Lariat debranching enzyme (DBR1), Homo sapiens [Q9UK59] (entries 1 to 290 of 580)

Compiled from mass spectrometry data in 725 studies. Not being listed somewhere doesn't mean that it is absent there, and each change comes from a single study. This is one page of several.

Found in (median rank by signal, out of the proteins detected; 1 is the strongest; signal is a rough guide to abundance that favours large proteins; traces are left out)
• cervical squamous cell carcinoma cells [rank 740 of 6300 (1 study)]
• mammary xenograft tumor (Homo sapiens with Mus musculus) [rank 1100 of 8100 (1 study)]
• DKFZ-BT40 cells [rank 1100 of 5600 (1 study)]
• Merkel cell carcinoma xenograft tumor (Homo sapiens with Mus musculus) [rank 1600 of 11000 (1 study)]
• A673 cells [rank 1200 of 5900 (2 studies, 660 to 1700)]
• Hs 578T cells [rank 1200 of 5500 (1 study)]
• subcutaneous adipose tissue [rank 1000 of 3900 (1 study)]
• CHP-212 cells [rank 760 of 1900 (1 study)]
• medulloblastoma tumor [rank 1600 of 8300 (1 study)]
• pancreatic cancer cells [rank 1400 of 6300 (1 study)]
• low-grade serous ovarian cancer cells [rank 1000 of 3400 (1 study)]
• TEX cells [rank 1500 of 6800 (1 study)]
• GSC456 glioblastoma stem cells [rank 1500 of 7000 (1 study)]
• cortical plate [rank 950 of 2600 (1 study)]
• DKFZ-BT66 cells [rank 1500 of 5700 (1 study)]
• naive T cells [rank 1400 of 5400 (1 study)]
• prostate tumor orthograft (Homo sapiens with Mus musculus) [rank 1100 of 3000 (1 study)]
• MCF7-TR cells [rank 1100 of 3100 (1 study)]
• T24 cells [rank 1500 of 5700 (3 studies, 910 to 3200)]
• SNU-C5 cells (Homo sapiens with Escherichia coli) [rank 2000 of 9100 (1 study)]
• memory T cells [rank 1500 of 5500 (1 study)]
• D283 Med cells [rank 2100 of 9600 (1 study)]
• HEK293T cells (Homo sapiens with Severe acute respiratory syndrome coronavirus 2) [rank 1600 of 5200 (1 study)]
• lymphoma cell lines [rank 2100 of 9100 (1 study)]
• JJN-3 cells [rank 2000 of 8400 (1 study)]
• medulloblastoma [rank 2000 of 7700 (2 studies, 1500 to 2400)]
• SNU-C5 cells [rank 2000 of 8000 (1 study)]
• SK-MEL-28 cells [rank 1900 of 7000 (2 studies, 680 to 3100)]
• BT-474 cells [rank 1700 of 5800 (4 studies, 1500 to 2300)]
• neurons [rank 1700 of 5800 (1 study)]
• H4 cells [rank 1600 of 5100 (1 study)]
• NALM-6 cells [rank 2100 of 8100 (1 study)]
• neuroblastoma cells [rank 1400 of 3800 (1 study)]
• U1 cells (Homo sapiens with Human immunodeficiency virus 1) [rank 1900 of 6400 (1 study)]
• Ewing sarcoma cells [rank 2000 of 7300 (1 study)]
• U937 cells [rank 1800 of 5800 (5 studies, 1600 to 2500)]
• QBI-293 cells [rank 1900 of 7000 (1 study)]
• double-positive cells [rank 1800 of 5800 (1 study)]
• NB1 cells [rank 2200 of 8300 (2 studies, 1900 to 2400)]
• HEK293A cells [rank 1600 of 4400 (1 study)]
• SW1463 cells [rank 2200 of 8600 (1 study)]
• 143B cells [rank 1600 of 4500 (1 study)]
• LS180 cells [rank 2600 of 11000 (1 study)]
• H1792 cells [rank 1300 of 2900 (1 study)]
• MFM223 and MDA-MB-231 cells [rank 2100 of 6900 (1 study)]
• Hep3B2.1-7 cells [rank 2000 of 6600 (1 study)]
• A431 cells [rank 2200 of 7900 (3 studies, 1800 to 2300)]
• GAMG cells [rank 2100 of 7000 (2 studies, 1600 to 2600)]
• NCI-H1975 cells [rank 2200 of 7900 (1 study)]
• iPSC-derived microglia [rank 2000 of 6500 (3 studies, 1900 to 3000)]
• 1321N1 cells [rank 2600 of 11000 (1 study)]
• peripheral blood leukocytes [rank 1600 of 4100 (1 study)]
• lentoid bodies [rank 2400 of 8700 (1 study)]
• DU145 cells [rank 2000 of 6200 (2 studies, 2000 to 2100)]
• LOUCY cells [rank 1600 of 3600 (1 study)]
• KYSE-270 cells [rank 2400 of 8300 (1 study)]
• HK-2 cells (Homo sapiens with Severe acute respiratory syndrome coronavirus 2) [rank 1700 of 4300 (1 study)]
• MEL202 R625G-DEG cells [rank 2300 of 7900 (1 study)]
• Mast97 cells [rank 2400 of 8700 (1 study)]
• COR-L24 cells [rank 2400 of 8500 (1 study)]
• fibroblasts (Homo sapiens with Human betaherpesvirus 5) [rank 2200 of 6900 (1 study)]
• liver metastasis [rank 2200 of 7000 (1 study)]
• ventricular zone [rank 1300 of 2600 (1 study)]
• WaGa cells (Homo sapiens with Merkel cell polyomavirus) [rank 1700 of 4200 (1 study)]
• BT-549 cells [rank 2200 of 7000 (3 studies, 2200 to 3500)]
• Jurkat cells [rank 2200 of 6500 (14 studies, middle half 1900 to 2300)]
• vertebra bone marrow [rank 2000 of 5400 (1 study)]
• Huh7 cells (Homo sapiens with SARS coronavirus) [rank 2200 of 6500 (1 study)]
• MKL-1 cells (Homo sapiens with Merkel cell polyomavirus) [rank 1700 of 3900 (1 study)]
• OE33 cells [rank 1800 of 4600 (2 studies, 1700 to 1900)]
• pancreas [rank 2100 of 6200 (3 studies, 1700 to 4000)]
• ovarian clear cell carcinoma cells [rank 2100 of 6100 (1 study)]
• SK-N-BE(2) cells (Homo sapiens with Human alphaherpesvirus 3) [rank 2000 of 5600 (1 study)]
• trophectoderm-like cells [rank 2500 of 8600 (1 study)]
• KM12L4a cells [rank 2000 of 5600 (1 study)]
• ALL-SIL cells [rank 1600 of 3300 (1 study)]
• pericytes [rank 2200 of 6500 (1 study)]
• RKO cells [rank 2300 of 7000 (5 studies, 1800 to 2800)]
• LM2 cells [rank 2400 of 7400 (1 study)]
• mobilized peripheral blood CD34+ cells [rank 2500 of 8300 (1 study)]
• SK-MEL-147 cells [rank 2500 of 8000 (1 study)]
• KCNR cells [rank 2600 of 8700 (1 study)]
• MOLT-16 cells [rank 1600 of 3400 (1 study)]
• KBM-7 cells [rank 2400 of 7500 (1 study)]
• SH-SY5Y cells [rank 2400 of 7500 (13 studies, middle half 2200 to 2600)]
• pleura [rank 2100 of 5500 (1 study)]
• CD4+CCR6+ T cells [rank 2000 of 5000 (1 study)]
• SW620 cells [rank 2300 of 6700 (4 studies, 2100 to 2600)]
• KARPAS-45 cells [rank 1600 of 3400 (1 study)]
• colon organoids [rank 2400 of 7500 (1 study)]
• HT-29 cells [rank 2500 of 8300 (4 studies, 2200 to 3800)]
• DAOY cells [rank 2200 of 5900 (2 studies, 1600 to 2700)]
• CCRF-CEM cells [rank 1700 of 3600 (1 study)]
• MAST109 cells [rank 2600 of 8700 (1 study)]
• jejunal enteroids [rank 2300 of 6700 (1 study)]
• T47D cells [rank 2000 of 5200 (6 studies, 1500 to 2500)]
• SW480 and SW620 cells [rank 1700 of 3700 (1 study)]
• P12-ICHIKAWA cells [rank 1600 of 3300 (1 study)]
• NCI-H23 cells [rank 2200 of 6100 (2 studies, 1800 to 2600)]
• SK-MEL-2 cells [rank 2300 of 6600 (1 study)]
• NCI-H929 cells [rank 2600 of 8500 (1 study)]
• transplanted colon organoids [rank 2300 of 6700 (1 study)]
• NCI-H660 cells [rank 2800 of 9500 (1 study)]
• thymus [rank 1600 of 3100 (1 study)]
• Huh7 cells (Homo sapiens with MERS coronavirus) [rank 2400 of 6900 (1 study)]
• SIG-M5 cells [rank 2200 of 5800 (1 study)]
• skin tumor [rank 2300 of 6500 (1 study)]
• KM12C cells [rank 2400 of 6800 (1 study)]
• SUP-T1 cells [rank 1600 of 3100 (1 study)]
• LNCaP cells [rank 2300 of 6100 (6 studies, 1600 to 3600)]
• 22Rv1 cells [rank 2200 of 5600 (6 studies, 1300 to 3000)]
• AML cells [rank 2200 of 5800 (4 studies, 1700 to 3100)]
• MV4-11 cells [rank 2400 of 6700 (5 studies, 1600 to 2800)]
• pelvis bone marrow [rank 2200 of 5500 (1 study)]
• THP-1 cells (Homo sapiens with Semliki Forest virus) [rank 2000 of 4900 (1 study)]
• RCC4 cells [rank 2300 of 6300 (1 study)]
• bone marrow stromal stem cells [rank 1800 of 3700 (1 study)]
• epidermis [rank 1500 of 2600 (1 study)]
• mammary epithelial and breast cancer cell lines [rank 1900 of 4300 (1 study)]
• telencephalic organoids [rank 2200 of 5900 (1 study)]
• MDA-MB-468 cells [rank 2300 of 6200 (4 studies, 1800 to 3500)]
• SCaBER cells [rank 2200 of 5400 (1 study)]
• LM3 cells [rank 2100 of 5300 (1 study)]
• NCI-H1568 cells [rank 2500 of 7200 (1 study)]
• SK-N-BE(2) cells [rank 2400 of 6600 (2 studies, 2300 to 2500)]
• SK-BR-3 cells [rank 2200 of 5700 (2 studies, 2200 to 2300)]
• SK-N-SH cells (Homo sapiens with Severe acute respiratory syndrome coronavirus 2) [rank 2000 of 4600 (1 study)]
• HSB-2 cells [rank 1700 of 3300 (1 study)]
• PeTa cells [rank 1800 of 3700 (1 study)]
• exocrine pancreas [rank 2400 of 6700 (1 study)]
• mature monocyte-derived dendritic cells [rank 1800 of 3800 (1 study)]
• PLB-985 cells [rank 2300 of 5900 (1 study)]
• HPB-ALL cells [rank 1700 of 3200 (1 study)]
• MOLT-4 cells [rank 2300 of 5600 (2 studies, 1800 to 2700)]
• NB4 cells [rank 2100 of 4900 (2 studies, 1800 to 2500)]
• pericytes (Homo sapiens with Human immunodeficiency virus 1 with Severe acute respiratory syndrome coronavirus 2) [rank 2400 of 6500 (1 study)]
• induced neurons [rank 2600 of 7600 (3 studies, 2300 to 5100)]
• monocyte-derived mature dendritic cells [rank 1900 of 3900 (1 study)]
• ML-2 cells [rank 2300 of 5800 (1 study)]
• gastric cancer cell lines [rank 2600 of 7500 (1 study)]
• leukemic stem/progenitor cells [rank 2700 of 7800 (1 study)]
• HEK293 cells [rank 2500 of 6800 (37 studies, middle half 2200 to 3400)]
• WM239A cells [rank 2600 of 7200 (1 study)]
• melanoma [rank 2600 of 7300 (3 studies, 1800 to 3200)]
• A549 cells (Homo sapiens with Influenza A virus) [rank 2800 of 8600 (3 studies, 2800 to 3000)]
• MDA-MB-231-LM2 cells [rank 2300 of 5600 (1 study)]
• BT-20 cells [rank 2800 of 8100 (1 study)]
• Kasumi-1 cells [rank 2100 of 4500 (3 studies, 1500 to 2500)]
• EOL-1 cells [rank 2400 of 5900 (1 study)]
• mature monocyte-derived dendritic cells (Homo sapiens with human herpesvirus 2) [rank 1900 of 3800 (1 study)]
• Calu-3 cells (Homo sapiens with Severe acute respiratory syndrome coronavirus 2) [rank 2700 of 7400 (4 studies, 2400 to 3500)]
• SW480 cells [rank 2700 of 7400 (6 studies, 1600 to 3300)]
• pericytes (Homo sapiens with Severe acute respiratory syndrome coronavirus 2) [rank 2500 of 6500 (1 study)]
• H1299 cells [rank 2700 of 7300 (3 studies, 2200 to 3300)]
• SKM-1 cells [rank 2400 of 6000 (1 study)]
• colon goblet cells [rank 2600 of 6800 (1 study)]
• osteosarcoma cells [rank 2600 of 7100 (1 study)]
• A431/CCKBR cells [rank 1900 of 3500 (1 study)]
• bone marrow plasma cells [rank 2400 of 5900 (1 study)]
• PEER cells [rank 1800 of 3400 (1 study)]
• PL-21 cells [rank 2400 of 5700 (1 study)]
• CD34+ hematopoietic stem/progenitor cells [rank 2600 of 7000 (1 study)]
• monocyte-derived mature dendritic cells (Homo sapiens with Human alphaherpesvirus 1) [rank 2000 of 3900 (1 study)]
• iPSC-derived retinal pigment epithelium [rank 2700 of 7600 (1 study)]
• bladder cancer cell lines [rank 2200 of 4900 (1 study)]
• THP-1 cells [rank 2400 of 5900 (12 studies, middle half 2200 to 2800)]
• iPSC-derived macrophages [rank 2700 of 7200 (2 studies, 2100 to 3300)]
• regulatory T cells [rank 1800 of 3100 (1 study)]
• pancreatic stellate cells [rank 2100 of 4200 (1 study)]
• KM12SM cells [rank 2600 of 6700 (1 study)]
• pancreatic islets [rank 2200 of 4700 (3 studies, 2100 to 2700)]
• UM-UC-3 cells [rank 2300 of 5200 (1 study)]
• intermediate monocytes [rank 2100 of 4100 (1 study)]
• SaOS-2 cells [rank 2700 of 7000 (1 study)]
• C-28/I2 cells [rank 2000 of 3800 (1 study)]
• GP2d cells [rank 2500 of 6200 (1 study)]
• choroid plexus organoids [rank 2600 of 6300 (1 study)]
• embryonic stem cells [rank 2800 of 7200 (5 studies, 1500 to 3900)]
• neural stem cells [rank 3000 of 8400 (2 studies, 2700 to 3200)]
• endometrium [rank 2000 of 4000 (1 study)]
• iPSC-derived neuronal cells [rank 2800 of 7600 (1 study)]
• prostate cancer cells [rank 3000 of 8400 (2 studies, 2500 to 3500)]
• KM12 cells [rank 2400 of 5500 (2 studies, 1900 to 2900)]
• UMRC-2 cells [rank 1600 of 2400 (1 study)]
• SET-2 cells [rank 2500 of 5900 (1 study)]
• Ramos cells [rank 2400 of 5500 (4 studies, 1700 to 2800)]
• HEK293T cells [rank 2500 of 5600 (37 studies, middle half 2000 to 2700)]
• A375 cells [rank 2600 of 6100 (11 studies, middle half 2400 to 2900)]
• HAP1 cells [rank 2800 of 7100 (10 studies, middle half 2500 to 3300)]
• naive pluripotent stem cells [rank 2200 of 4300 (1 study)]
• CD3+ T cells [rank 1800 of 3100 (1 study)]
• MCF-7 cells [rank 2600 of 6400 (20 studies, middle half 2100 to 2900)]
• mature monocyte-derived dendritic cells (Homo sapiens with human herpesvirus 1) [rank 2000 of 3800 (1 study)]
• IMR-90 cells [rank 2900 of 7500 (1 study)]
• K029A cells [rank 2700 of 6600 (1 study)]
• BJ-5ta cells [rank 2700 of 6400 (1 study)]
• OMM2.5 cells [rank 1900 of 3400 (1 study)]
• pancreatic duct-like organoids [rank 2400 of 5200 (2 studies, 2000 to 2800)]
• RD cells [rank 2900 of 7700 (2 studies, 2900 to 3000)]
• RS4;11 cells [rank 2600 of 5800 (1 study)]
• chronic lymphocytic leukemia cells [rank 2100 of 3800 (3 studies, 1100 to 2600)]
• monocyte-derived mature dendritic cells (Homo sapiens with Human alphaherpesvirus 2) [rank 2100 of 3900 (1 study)]
• MCF7 and T47D cells [rank 2900 of 7400 (1 study)]
• cultured cancer cells [rank 3100 of 8300 (1 study)]
• SU.86.86 cells [rank 3000 of 7900 (1 study)]
• articular chondrocytes [rank 2900 of 7200 (1 study)]
• A2780 cells [rank 2900 of 7600 (2 studies, 2800 to 3000)]
• Ishikawa cells [rank 2800 of 6800 (1 study)]
• T cells [rank 2300 of 4800 (2 studies, 2100 to 2500)]
• HaCaT cells [rank 2800 of 7100 (4 studies, 2200 to 3300)]
• Panc 10.05 cells [rank 2500 of 5500 (1 study)]
• SK-N-BE(2)-C cells [rank 2300 of 4700 (1 study)]
• CHLA-266 cells [rank 1800 of 2700 (1 study)]
• HCT116 cells [rank 2600 of 5900 (26 studies, middle half 2200 to 3200)]
• H441 cells [rank 3000 of 7700 (2 studies, 2500 to 3500)]
• HEL92.1.7 cells [rank 2600 of 5800 (1 study)]
• PSN1 cells [rank 3200 of 8900 (1 study)]
• OCI-Ly1 cells [rank 3000 of 7900 (1 study)]
• skull bone marrow [rank 2300 of 4300 (1 study)]
• LPS141 cells [rank 2800 of 6600 (1 study)]
• tonsil [rank 2400 of 5000 (1 study)]
• OCI-AML2 cells [rank 2500 of 5200 (2 studies, 2200 to 2800)]
• RD cells (Homo sapiens with Enterovirus A71) [rank 1700 of 2600 (1 study)]
• KGN cells [rank 2000 of 3500 (1 study)]
• Mono-Mac-6 cells [rank 2700 of 6000 (1 study)]
• VCaP cells [rank 2700 of 6300 (2 studies, 2500 to 3000)]
• MUTZ-3 cells [rank 2200 of 4200 (1 study)]
• T-ALL cells [rank 3000 of 7500 (1 study)]
• ovarian tumor [rank 3000 of 7300 (3 studies, 2500 to 3500)]
• MM6 cells [rank 2700 of 5900 (1 study)]
• BLM cells [rank 3000 of 7700 (1 study)]
• RPMI-8226 cells [rank 2700 of 6200 (2 studies, 2100 to 3400)]
• imBMEP-A cells [rank 2100 of 3500 (1 study)]
• TIG-3 cells [rank 2800 of 6700 (1 study)]
• HL-60 cells [rank 2600 of 5500 (4 studies, 2100 to 3700)]
• SUM159PT cells [rank 2600 of 5600 (4 studies, 2200 to 3100)]
• DLD-1 cells [rank 2600 of 5600 (6 studies, 2400 to 3800)]
• CD34+ bone marrow cells [rank 2200 of 4100 (1 study)]
• liver sinusoidal endothelial cells [rank 2900 of 6800 (1 study)]
• pancreatic stroma [rank 2600 of 5300 (1 study)]
• MelJuSo cells [rank 2900 of 6700 (1 study)]
• BE(2)-C cells [rank 2600 of 5400 (2 studies, 2200 to 3000)]
• skin-derived mast cells [rank 2200 of 4100 (1 study)]
• BT40 cells [rank 2400 of 4600 (1 study)]
• iPSC-derived neurons [rank 2900 of 6900 (5 studies, 1500 to 4000)]
• peripheral blood mononuclear cells [rank 2800 of 6100 (4 studies, 1800 to 3000)]
• HPAC cells [rank 2800 of 6100 (1 study)]
• breast tumor [rank 2400 of 4600 (3 studies, 1600 to 3100)]
• CD8+ T cell clones [rank 1900 of 2800 (1 study)]
• Huh7 cells [rank 3100 of 7500 (8 studies, middle half 2800 to 3700)]
• KG-1 cells [rank 2800 of 6000 (1 study)]
• conventional CD4+ T cells [rank 2000 of 3000 (1 study)]
• NLF cells [rank 2100 of 3600 (1 study)]
• luminal progenitor cells [rank 2700 of 5800 (1 study)]
• lung [rank 3100 of 7300 (4 studies, 2300 to 3600)]
• AML blasts [rank 2700 of 5800 (2 studies, 2600 to 2900)]
• MCF10A cells [rank 3100 of 7200 (5 studies, 2200 to 4000)]
• patient-derived glioblastoma cells [rank 2300 of 4100 (1 study)]
• KG-1a cells [rank 2800 of 6000 (1 study)]
• neutrophils [rank 2300 of 3900 (2 studies, 1200 to 3300)]
• giant cell tumor of bone cells [rank 3000 of 7000 (1 study)]
• NCI-H2030 cells [rank 2900 of 6200 (1 study)]
• MOLM-13 cells [rank 2500 of 4800 (4 studies, 670 to 2700)]
• PNT1A cells [rank 2600 of 5300 (1 study)]
• CD8+ CAR-T cells [rank 2900 of 6400 (1 study)]
• Huh7 xenograft tumor (Homo sapiens with Mus musculus) [rank 2400 of 4400 (1 study)]
• K562 cells [rank 3000 of 6900 (17 studies, middle half 2800 to 3600)]
• cancer cell lines [rank 3000 of 6900 (2 studies, 2300 to 3800)]
• NIH:OVCAR-3 cells [rank 2600 of 4900 (1 study)]
• cerebral organoids [rank 3100 of 7200 (4 studies, 2800 to 3500)]
• Calu-3 cells [rank 3200 of 7400 (2 studies, 2700 to 3700)]
• differentiated neural progenitor cells [rank 2800 of 5900 (1 study)]
• A549-ACE2 cells (Homo sapiens with Severe acute respiratory syndrome coronavirus 2) [rank 2800 of 5700 (3 studies, 2700 to 4000)]
• LX-2 cells [rank 3200 of 7300 (2 studies, 2600 to 3700)]
• HPAF-II cells [rank 2600 of 4900 (1 study)]
• OPM-2 cells [rank 3300 of 8100 (1 study)]
• HFF-1 cells [rank 3100 of 7200 (2 studies, 3000 to 3300)]
• colorectal cancer organoids [rank 3000 of 6400 (1 study)]
• HPNE cells [rank 2600 of 4900 (1 study)]
• LNCaP AI cells [rank 3000 of 6700 (1 study)]
• HT-1080 cells [rank 2600 of 5000 (5 studies, 2000 to 3300)]
• stem cell-derived cerebral organoids [rank 2800 of 5600 (1 study)]
• pluripotent stem cell-derived neurons [rank 2400 of 4100 (1 study)]
• Flp-In 293 cells [rank 3300 of 7700 (1 study)]
• hematopoietic stem cells [rank 2200 of 3500 (1 study)]
• Caco-2 cells [rank 2700 of 5200 (5 studies, 2300 to 3500)]
• epithelial cells [rank 2000 of 2900 (1 study)]
• colon [rank 2800 of 5800 (2 studies, 2400 to 3300)]
• A549-ACE2 cells [rank 2700 of 5100 (3 studies, 2700 to 2800)]
• Panc-1 cells [rank 3000 of 6600 (5 studies, 2000 to 3900)]